## CG17065 (N-acetylglucosamine-6-phosphate deacetylase) in Drosophila melanogaster

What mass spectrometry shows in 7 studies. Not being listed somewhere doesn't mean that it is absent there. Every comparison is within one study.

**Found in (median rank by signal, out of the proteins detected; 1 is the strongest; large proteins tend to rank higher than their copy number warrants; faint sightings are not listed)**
- prepupa	#1700 of 6900 (1 study)
- testis	#2100 of 5700 (1 study)
- larva	#2100 of 5100 (2 studies, 2000 to 2200)
- whole body	#2800 of 4900 (2 studies, 2000 to 3500)
- head	#3300 of 5300 (3 studies, 2600 to 3400)